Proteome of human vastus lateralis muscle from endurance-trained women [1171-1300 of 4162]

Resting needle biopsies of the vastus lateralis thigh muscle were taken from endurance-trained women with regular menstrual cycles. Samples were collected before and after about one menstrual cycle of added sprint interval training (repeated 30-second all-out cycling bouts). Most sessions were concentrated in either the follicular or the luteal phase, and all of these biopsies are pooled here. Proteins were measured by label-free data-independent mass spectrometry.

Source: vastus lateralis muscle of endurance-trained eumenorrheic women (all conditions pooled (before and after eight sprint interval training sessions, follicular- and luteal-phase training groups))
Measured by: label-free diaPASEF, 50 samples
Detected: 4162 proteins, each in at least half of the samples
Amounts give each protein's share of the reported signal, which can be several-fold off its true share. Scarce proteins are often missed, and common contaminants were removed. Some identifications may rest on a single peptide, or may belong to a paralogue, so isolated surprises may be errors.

RPL35A (Large ribosomal subunit protein eL33): 58 ppm; OTUB1 (Ubiquitin thioesterase OTUB1): 58 ppm; RNPEP (Aminopeptidase B): 57 ppm; NAXD (ATP-dependent (S)-NAD(P)H-hydrate dehydratase): 57 ppm; CPPED1 (Serine/threonine-protein phosphatase CPPED1): 57 ppm; TUBB2A (Tubulin beta-2A chain): 57 ppm; LSS (Lanosterol synthase): 57 ppm; TOM1 (Target of Myb1 membrane trafficking protein): 57 ppm; RPL7A (Large ribosomal subunit protein eL8): 57 ppm; EFTUD2 (116 kDa U5 small nuclear ribonucleoprotein component): 57 ppm; EIF2S1 (Eukaryotic translation initiation factor 2 subunit 1): 57 ppm; ASPN (Asporin): 57 ppm; ACAA1 (3-ketoacyl-CoA thiolase, peroxisomal): 57 ppm; ECHDC3 (Enoyl-CoA hydratase domain-containing protein 3, mitochondrial): 56 ppm.
UBXN1 (UBX domain-containing protein 1): 56 ppm; SVIL (Supervillin): 56 ppm; TMEM65 (Transmembrane protein 65): 56 ppm; VTA1 (Vacuolar protein sorting-associated protein VTA1 homolog): 56 ppm; NLN (Neurolysin, mitochondrial): 56 ppm; NHLRC2 (NHL repeat-containing protein 2): 56 ppm; CYSTM1 (Cysteine-rich and transmembrane domain-containing protein 1): 56 ppm; IARS1 (Isoleucine--tRNA ligase, cytoplasmic): 56 ppm; ILK (Scaffold protein ILK): 56 ppm; NAP1L1 (Nucleosome assembly protein 1-like 1): 56 ppm; NDUFA1 (NADH dehydrogenase [ubiquinone] 1 alpha subcomplex subunit 1): 56 ppm; VPS4A (Vacuolar protein sorting-associated protein 4A): 55 ppm; UCHL5 (Ubiquitin carboxyl-terminal hydrolase isozyme L5): 55 ppm; IGHG4 (Immunoglobulin heavy constant gamma 4): 55 ppm.
STXBP3 (Syntaxin-binding protein 3): 55 ppm; ANK1 (Ankyrin-1): 55 ppm; LETM1 (Mitochondrial proton/calcium exchanger protein): 55 ppm; COPS8 (COP9 signalosome complex subunit 8): 55 ppm; PPP3R1 (Calcineurin subunit B type 1): 55 ppm; GTPBP1 (GTP-binding protein 1): 55 ppm; EIF3K (Eukaryotic translation initiation factor 3 subunit K): 55 ppm; MAP1LC3A (Microtubule-associated protein 1 light chain 3 alpha): 55 ppm; COASY (Bifunctional coenzyme A synthase): 55 ppm; TMED10 (Transmembrane emp24 domain-containing protein 10): 55 ppm; ASS1 (Argininosuccinate synthase): 55 ppm; CUL3 (Cullin-3): 54 ppm; HNRNPD (Heterogeneous nuclear ribonucleoprotein D0): 54 ppm; TARDBP (TAR DNA-binding protein 43): 54 ppm.
ABCE1 (ATP-binding cassette sub-family E member 1): 54 ppm; EIF3G (Eukaryotic translation initiation factor 3 subunit G): 54 ppm; CALD1 (Caldesmon): 54 ppm; SKP1 (S-phase kinase-associated protein 1): 54 ppm; PDCD5 (Programmed cell death protein 5): 54 ppm; RFTN1 (Raftlin): 54 ppm; AGPAT3 (1-acyl-sn-glycerol-3-phosphate acyltransferase gamma): 54 ppm; NEDD8 (Ubiquitin-like protein NEDD8): 54 ppm; LRRC2 (Leucine-rich repeat-containing protein 2): 54 ppm; DCTN3 (Dynactin subunit 3): 54 ppm; NES (Nestin): 54 ppm; DCTPP1 (dCTP pyrophosphatase 1): 54 ppm; ATAD3B (ATPase family AAA domain-containing protein 3B): 54 ppm; MRPL58 (Large ribosomal subunit protein mL62): 54 ppm.
UGGT1 (UDP-glucose:glycoprotein glucosyltransferase 1): 54 ppm; MAPK1 (Mitogen-activated protein kinase 1): 54 ppm; EIF4E (Eukaryotic translation initiation factor 4E): 54 ppm; NUP93 (Nuclear pore complex protein Nup93): 54 ppm; RPL23A (Large ribosomal subunit protein uL23): 54 ppm; HSPA6 (Heat shock 70 kDa protein 6): 54 ppm; LRRC39 (Leucine-rich repeat-containing protein 39): 53 ppm; TNS1 (Tensin-1): 53 ppm; UBAC1 (Ubiquitin-associated domain-containing protein 1): 53 ppm; RPS23 (Small ribosomal subunit protein uS12): 53 ppm; ACAD8 (Isobutyryl-CoA dehydrogenase, mitochondrial): 53 ppm; NTPCR (Cancer-related nucleoside-triphosphatase): 53 ppm; ERH (Enhancer of rudimentary homolog): 53 ppm; AIMP1 (Aminoacyl tRNA synthase complex-interacting multifunctional protein 1): 53 ppm.
FITM2 (Acyl-coenzyme A diphosphatase FITM2): 53 ppm; CAP1 (Adenylyl cyclase-associated protein 1): 53 ppm; IMPDH2 (Inosine-5'-monophosphate dehydrogenase 2): 53 ppm; SFXN1 (Sideroflexin-1): 53 ppm; MAP2K1 (Dual specificity mitogen-activated protein kinase kinase 1): 53 ppm; COQ7 (NADPH-dependent 3-demethoxyubiquinone 3-hydroxylase, mitochondrial): 53 ppm; IGKV2-28/IGKV2D-28 (Immunoglobulin kappa variable 2-28): 53 ppm; RHOA (Transforming protein RhoA): 53 ppm; RPL36 (Large ribosomal subunit protein eL36): 53 ppm; ITGA7 (Integrin alpha-7): 53 ppm; EML1 (Echinoderm microtubule-associated protein-like 1): 53 ppm; VWF (von Willebrand factor): 53 ppm; PRKAG2 (5'-AMP-activated protein kinase subunit gamma-2): 52 ppm; DPP3 (Dipeptidyl peptidase 3): 52 ppm.
CLIC1 (Chloride intracellular channel protein 1): 52 ppm; MAPRE1 (Microtubule-associated protein RP/EB family member 1): 52 ppm; ARMT1 (Damage-control phosphatase ARMT1): 52 ppm; DCTN4 (Dynactin subunit 4): 52 ppm; OSBP (Oxysterol-binding protein 1): 52 ppm; COL3A1 (Collagen alpha-1(III) chain): 52 ppm; CCDC127 (Coiled-coil domain-containing protein 127): 52 ppm; ATP6V1B2 (V-type proton ATPase subunit B, brain isoform): 52 ppm; RPL29 (Large ribosomal subunit protein eL29): 52 ppm; TOMM40 (Mitochondrial import receptor subunit TOM40 homolog): 52 ppm; PAICS (Bifunctional phosphoribosylaminoimidazole carboxylase/phosphoribosylaminoimidazole succinocarboxamide synthetase): 51 ppm; DDX1 (ATP-dependent RNA helicase DDX1): 51 ppm; SMTNL2 (Smoothelin-like protein 2): 51 ppm; GC (Vitamin D-binding protein): 51 ppm.
GNAS (Guanine nucleotide-binding protein G(s) subunit alpha isoforms short): 51 ppm; BCAT2 (Branched-chain-amino-acid aminotransferase, mitochondrial): 51 ppm; SLC16A1 (Monocarboxylate transporter 1): 51 ppm; EMD (Emerin): 51 ppm; LIMS1 (LIM and senescent cell antigen-like-containing domain protein 1): 51 ppm; MSRB2 (Methionine-R-sulfoxide reductase B2, mitochondrial): 51 ppm; RNF123 (E3 ubiquitin-protein ligase RNF123): 51 ppm; PITRM1 (Presequence protease, mitochondrial): 51 ppm; LGALSL (Galectin-related protein): 51 ppm; COPG1 (Coatomer subunit gamma-1): 51 ppm; PPP2R5A (Serine/threonine-protein phosphatase 2A 56 kDa regulatory subunit alpha isoform): 51 ppm; OGA (Protein O-GlcNAcase): 51 ppm, detected in 41 of 50; EMC1 (ER membrane protein complex subunit 1): 50 ppm; RAP1B (Ras-related protein Rap-1b): 50 ppm.
NDUFV3 (NADH dehydrogenase [ubiquinone] flavoprotein 3, mitochondrial): 50 ppm; NADK2 (NAD kinase 2, mitochondrial): 50 ppm; SNX5 (Sorting nexin-5): 50 ppm; TMEM38B (Trimeric intracellular cation channel type B): 50 ppm; SLC25A24 (Mitochondrial adenyl nucleotide antiporter SLC25A24): 50 ppm; VBP1 (Prefoldin subunit 3): 50 ppm; HSD17B4 (Peroxisomal multifunctional enzyme type 2): 50 ppm; WDR77 (Methylosome protein WDR77): 50 ppm; AZGP1 (Zinc-alpha-2-glycoprotein): 50 ppm; PEPD (Xaa-Pro dipeptidase): 50 ppm; MLEC (Malectin): 50 ppm; GNG12 (Guanine nucleotide-binding protein G(I)/G(S)/G(O) subunit gamma-12): 50 ppm; MDP1 (Magnesium-dependent phosphatase 1): 50 ppm; PCCA (Propionyl-CoA carboxylase alpha chain, mitochondrial): 50 ppm.
PSMD2 (26S proteasome non-ATPase regulatory subunit 2): 50 ppm; COPA (Coatomer subunit alpha): 50 ppm; PDP1 ([Pyruvate dehydrogenase [acetyl-transferring]]-phosphatase 1, mitochondrial): 50 ppm; IAH1 (Isoamyl acetate-hydrolyzing esterase 1 homolog): 50 ppm.